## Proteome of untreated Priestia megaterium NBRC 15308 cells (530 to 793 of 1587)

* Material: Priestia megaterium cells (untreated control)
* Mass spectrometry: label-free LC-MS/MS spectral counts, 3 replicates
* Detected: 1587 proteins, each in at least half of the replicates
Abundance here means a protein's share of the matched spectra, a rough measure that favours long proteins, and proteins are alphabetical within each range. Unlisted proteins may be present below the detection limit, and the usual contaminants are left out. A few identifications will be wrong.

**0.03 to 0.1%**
* acpP Acyl carrier protein
* addB ATP-dependent helicase/deoxyribonuclease subunit B
* agcS Alanine:cation symporter family protein
* argR Arginine repressor
* atpC ATP synthase epsilon chain
* azoR2 FMN-dependent NADH-azoreductase
* BG04_10 Asparaginase
* BG04_1005 UPF0154 protein BG04_1005
* BG04_1030 2-oxoacid:ferredoxin oxidoreductase subunit beta
* BG04_1039 Helix-turn-helix domain-containing protein
* BG04_1233 Tetratricopeptide repeat family protein
* BG04_1286 Response regulator transcription factor
* BG04_1371 TlyA family RNA methyltransferase
* BG04_1373 Farnesyl diphosphate synthase
* BG04_1377 Asp23 family protein
* BG04_1530 tRNA (Adenine(22)-N(1))-methyltransferase TrmK
* BG04_1578 HAD hydrolase, IA, variant 1 family protein
* BG04_1616 ThiF family protein
* BG04_1699 Bacterial PH domain protein
* BG04_1701 DUF47 domain-containing protein
* BG04_1775 Bacterial regulatory s, gntR family protein
* BG04_1777 UPF0173 metal-dependent hydrolase BG04_1777
* BG04_1785 Class I SAM-dependent methyltransferase
* BG04_1795 Beta-eliminating lyase family protein
* BG04_1819 Thioredoxin
* BG04_1837 Rhodanese-like domain protein
* BG04_1938 Lrp/AsnC family transcriptional regulator
* BG04_1960 FAD dependent oxidoreductase family protein
* BG04_1969 Acid sugar phosphatase
* BG04_1994 Arsenate reductase family protein
* BG04_1997 3-hydroxyacyl-CoA dehydrogenase
* BG04_202 Aldo/keto reductase family oxidoreductase
* BG04_2071 DUF4097 domain-containing protein
* BG04_2159 Threonylcarbamoyl-AMP synthase
* BG04_2327 Stage 0 sporulation family protein
* BG04_2334 Hydrolase, TatD family protein
* BG04_2472 Probable transcriptional regulatory protein BG04_2472
* BG04_2580 CamS family sex pheromone protein
* BG04_2615 ABC transporter ATP-binding protein
* BG04_2619 Peptidase M20/M25/M40 family protein
* BG04_2622 DinB family protein
* BG04_2638 ESAT-6-like protein
* BG04_2644 Uncharacterized protein
* BG04_2660 UPF0435 protein BG04_2660
* BG04_2706 Redoxin family protein
* BG04_2819 Peptidylprolyl isomerase
* BG04_2820 L,D-transpeptidase catalytic domain protein
* BG04_2833 ABC transporter substrate-binding protein
* BG04_2836 Amino acid ABC transporter substrate-binding protein
* BG04_2888 Antibiotic biosynthesis monooxygenase
* BG04_2900 Lipoate--protein ligase
* BG04_2957 UPF0234 protein BG04_2957
* BG04_2984 ComZ family protein
* BG04_3040 Esterase family protein
* BG04_3113 Efflux RND transporter periplasmic adaptor subunit
* BG04_3198 Zinc-binding alcohol dehydrogenase
* BG04_3227 Diguanylate cyclase domain protein
* BG04_3278 Peroxiredoxin
* BG04_3350 Aldo/keto reductase
* BG04_3382 DUF2974 domain-containing protein
* BG04_3425 Glycosyltransferase
* BG04_3428 Glycosyl transferases group 1 family protein
* BG04_3434 Capsular biosynthesis protein
* BG04_3483 Uncharacterized protein
* BG04_3487 CBS domain protein
* BG04_3491 Gamma-glutamylcyclotransferase family protein
* BG04_3492 Aldose 1-epimerase family protein
* BG04_3537 Nicotinate phosphoribosyltransferase
* BG04_3576 DUF2187 domain-containing protein
* BG04_3618 EAL domain-containing protein
* BG04_3621 DUF1797 family protein
* BG04_3623 Bacterial regulatory helix-turn-helix, lysR family protein
* BG04_3625 N-acetyldiaminopimelate deacetylase
* BG04_3635 UPF0356 protein BG04_3635
* BG04_3636 Cof-like hydrolase family protein
* BG04_3651 Inositol monophosphatase family protein
* BG04_3661 UPF0358 protein BG04_3661
* BG04_3710 Glycine cleavage system P-family protein
* BG04_3807 DSBA-like thioredoxin domain protein
* BG04_3850 3-beta hydroxysteroid dehydrogenase/isomerase family protein
* BG04_3937 Damage-inducible protein DinB
* BG04_399 Acetohydroxy acid isomeroreductase, catalytic domain protein
* BG04_4154 Rpn family recombination-promoting nuclease/putative transposase
* BG04_422 Iron transporter FeoB
* BG04_4290 BrxA/BrxB family bacilliredoxin
* BG04_430 DUF4179 domain-containing protein
* BG04_4321 SDR family oxidoreductase
* BG04_4384 Malate dehydrogenase (oxaloacetate-decarboxylating)
* BG04_4400 DUF3900 domain-containing protein
* BG04_4433 ABC transporter family protein
* BG04_4442 Aspartokinase
* BG04_4575 Uncharacterized protein
* BG04_4588 YtoQ family protein
* BG04_47 Alkene reductase
* BG04_4824 DinB family protein
* BG04_4857 HAMP domain-containing protein
* BG04_4864 Uroporphyrinogen-III synthase
* BG04_4956 Acetyltransferase family protein
* BG04_5101 LLM class flavin-dependent oxidoreductase
* BG04_5186 Acetyl-CoA hydrolase/transferase family protein
* BG04_5317 Nucleoside recognition family protein
* BG04_5361 M23 family metallopeptidase
* BG04_5384 Cof-type HAD-IIB family hydrolase
* BG04_5495 Anthranilate phosphoribosyltransferase
* BG04_5651 Beta-lactamase family protein
* BG04_5702 AAA domain protein
* BG04_5907 5-methyltetrahydropteroyltriglutamate--homocysteine S-methyltransferase
* BG04_6007 Relaxasome subunit MobC
* BG04_639 Iron-containing alcohol dehydrogenase
* BG04_741 Proline dehydrogenase
* BG04_758 Aldo/keto reductase
* BG04_79 Thioredoxin family protein
* BG04_863 Flavin oxidoreductase / NADH oxidase family protein
* BG04_869 TetR/AcrR family transcriptional regulator
* BG04_995 Aldehyde dehydrogenase
* bshC Putative cysteine ligase BshC
* buk Probable butyrate kinase
* cdd Cytidine deaminase
* cmk Cytidylate kinase
* coaD Phosphopantetheine adenylyltransferase
* cobQ Cobyric acid synthase
* crr Glucose-specific phosphotransferase enzyme IIA component
* ctpB Carboxy-terminal processing protease CtpB
* dck Deoxyadenosine/deoxycytidine kinase
* def Peptide deformylase
* degS Signal transduction histidine-protein kinase/phosphatase DegS
* divIVA DivIVA domain-containing protein
* dnaA Chromosomal replication initiator protein DnaA
* ezrA Septation ring formation regulator EzrA
* fabZ 3-hydroxyacyl-[acyl-carrier-protein] dehydratase FabZ
* fbp Fructose-1,6-bisphosphatase class 3
* flgF Flagellar basal body rod protein FlgG
* fni Isopentenyl-diphosphate delta-isomerase
* folC Bifunctional FolC family protein
* ftsY Signal recognition particle receptor FtsY
* fur Ferric uptake regulation protein
* gatC Aspartyl/glutamyl-tRNA(Asn/Gln) amidotransferase subunit C
* gcvH Glycine cleavage system H protein
* gdhB Glucose 1-dehydrogenase
* glgC Glucose-1-phosphate adenylyltransferase
* glgD Glucose-1-phosphate adenylyltransferase
* glnR HTH-type transcriptional regulator glnR
* gsj Alpha-glucosidase
* hemA Glutamyl-tRNA reductase
* hemC Porphobilinogen deaminase
* hisD Histidinol dehydrogenase
* hisE Histidine biosynthesis bifunctional protein HisIE
* hit HIT family protein
* hslO 33 kDa chaperonin
* hutH Histidine ammonia-lyase
* hutP Hut operon positive regulatory protein
* ispH 4-hydroxy-3-methylbut-2-enyl diphosphate reductase
* leuA 2-isopropylmalate synthase
* lexA LexA repressor
* lipM Octanoyltransferase LipM
* mecA Adapter protein MecA
* menD 2-succinyl-5-enolpyruvyl-6-hydroxy-3-cyclohexene-1-carboxylate synthase
* mntR HTH-type transcriptional regulator MntR
* motA Flagellar motor protein MotA
* mtlD Mannitol-1-phosphate 5-dehydrogenase
* murB UDP-N-acetylenolpyruvoylglucosamine reductase
* nadE NH(3)-dependent NAD(+) synthetase
* nfo Probable endonuclease 4
* nrdR Transcriptional repressor NrdR
* pabB Aminodeoxychorismate synthase
* panE 2-dehydropantoate 2-reductase
* perR Peroxide operon regulator
* ppaX Pyrophosphatase PpaX
* proA Gamma-glutamyl phosphate reductase
* proB Glutamate 5-kinase
* ptb Phosphate butyryltransferase
* pth Peptidyl-tRNA hydrolase
* purD Phosphoribosylamine--glycine ligase
* queF NADPH-dependent 7-cyano-7-deazaguanine reductase
* rbfA Ribosome-binding factor A
* recN DNA repair protein RecN
* rimM Ribosome maturation factor RimM
* rnhC Ribonuclease HIII
* rpmI 50S ribosomal protein L35
* rpoZ DNA-directed RNA polymerase subunit omega
* rpsR 30S ribosomal protein S18
* rsbT Anti-sigma regulatory factor
* rsbU Phosphoserine phosphatase
* rsbW Serine-protein kinase RsbW
* rsfS Ribosomal silencing factor RsfS
* rumA 23S rRNA (Uracil(1939)-C(5))-methyltransferase RlmD
* ruvA Holliday junction ATP-dependent DNA helicase RuvA
* ruvX Putative pre-16S rRNA nuclease
* speA Aminotransferase class I/II-fold pyridoxal phosphate-dependent enzyme
* spoVG Putative septation protein SpoVG
* thrB Homoserine kinase
* thyA Thymidylate synthase
* tmk Thymidylate kinase
* treR Trehalose operon repressor
* trhO tRNA uridine(34) hydroxylase
* trmL Putative tRNA (cytidine(34)-2'-O)-methyltransferase
* trmU tRNA-specific 2-thiouridylase MnmA
* truB tRNA pseudouridine synthase B
* udk Uridine kinase
* ugpC ABC transporter family protein
* yceD General stress protein 16U
* yea tRNA (Adenosine(37)-N6)-threonylcarbamoyltransferase complex dimerization subunit type 1 TsaB
* yhbY CRS1 / YhbY domain protein

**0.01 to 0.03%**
* addA ATP-dependent helicase/nuclease subunit A
* BG04_1206 Acyl-CoA carboxylase subunit beta
* BG04_1213 DUF177 domain-containing protein
* BG04_1568 ComE operon protein 2
* BG04_1591 DUF1510 family protein
* BG04_1729 DNA-directed DNA polymerase
* BG04_1735 RNA 2'-O ribose methyltransferase substrate binding family protein
* BG04_1937 Aminotransferase
* BG04_1945 Hotdog fold thioesterase
* BG04_1982 SUF system FeS assembly protein, NifU family
* BG04_2021 Nitroreductase
* BG04_2126 LysM peptidoglycan-binding domain-containing protein
* BG04_2171 DUF2529 domain-containing protein
* BG04_224 Dicarboxylate symporter family protein
* BG04_2613 DUF418 domain-containing protein
* BG04_2621 Intracellular protease, PfpI family protein
* BG04_2626 Peptidase M20 domain-containing protein 2
* BG04_2821 Acetyltransferase family protein
* BG04_2950 Bacterial regulatory s, lacI family protein
* BG04_3049 DUF1349 domain-containing protein
* BG04_3405 Uncharacterized protein
* BG04_3423 Glycosyl transferase 2 family protein
* BG04_3441 Glycosyl transferases group 1 family protein
* BG04_3513 ABC transporter permease
* BG04_3560 MarR family transcriptional regulator
* BG04_4272 Cof-like hydrolase family protein
* BG04_4293 Thioredoxin
* BG04_4311 DUF1806 family protein
* BG04_4356 Response regulator transcription factor
* BG04_4635 Alanine--tRNA ligase
* BG04_464 Aldehyde dehydrogenase family protein
* BG04_4913 Acetyltransferase domain protein
* BG04_5076 (2Fe-2S) ferredoxin domain-containing protein
* BG04_5162 Toxic anion resistance family protein
* BG04_5383 Putative pyruvate, phosphate dikinase regulatory protein
* BG04_5415 Uncharacterized protein
* BG04_5682 Flavodoxin family protein
* BG04_5990 MafB-related protein
* BG04_6003 Acetyltransferase family protein
* cobT Nicotinate-nucleotide--dimethylbenzimidazole phosphoribosyltransferase
* dbpA ATP-dependent RNA helicase DbpA
* dnaE DNA polymerase III subunit alpha
* gabT 4-aminobutyrate transaminase
* gltT Cation:dicarboxylase symporter family transporter
* hflX GTPase HflX
* infA Translation initiation factor IF-1
* ispD 2-C-methyl-D-erythritol 4-phosphate cytidylyltransferase
* mcsB Protein-arginine kinase
* nfrA1 NADPH-dependent nitro/flavin reductase
* nrnB Oligoribonuclease nrnB
* prmA Ribosomal protein L11 methyltransferase
* proC Pyrroline-5-carboxylate reductase
* pz-A M3 family oligoendopeptidase
* recQ DNA helicase
* ribF Riboflavin biosynthesis protein
* sdhC Succinate dehydrogenase
* secY Protein translocase subunit SecY
* selO Protein adenylyltransferase SelO
* yajC Preprotein translocase subunit YajC
* ypdA NAD(P)-binding family protein
* ysxC Probable GTP-binding protein EngB